DNPEP – Aspartyl aminopeptidase, Macaca mulatta [F7ERR7]

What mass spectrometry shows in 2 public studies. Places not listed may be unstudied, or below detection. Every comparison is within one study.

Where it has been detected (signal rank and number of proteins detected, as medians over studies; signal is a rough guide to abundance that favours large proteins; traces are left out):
pituitary gland; #480 of 7200 (1 study)
fallopian tube; #460 of 6400 (1 study)
uterus; #460 of 4800 (1 study)
lung; #740 of 6200 (1 study)
ovary; #640 of 4400 (1 study)
stomach; #860 of 6600 (1 study)
aortic arch; #780 of 4800 (1 study)
duodenum; #930 of 5900 (1 study)
heart; #740 of 3300 (1 study)
thyroid gland; #1200 of 5000 (1 study)
frontal pole; #1400 of 6000 (1 study)
hypothalamus; #1400 of 6100 (1 study)
skeletal muscle; #960 of 2000 (1 study)
skin of back; #1600 of 5300 (1 study)
superior temporal gyrus; #1800 of 6000 (1 study)
seminal plasma; #1000 of 1600 (1 study)
supramarginal gyrus; #2000 of 6200 (1 study)
facial skin; #1700 of 3400 (1 study)
femoral artery; #1900 of 3500 (1 study)
femoral vein; #1900 of 3300 (1 study)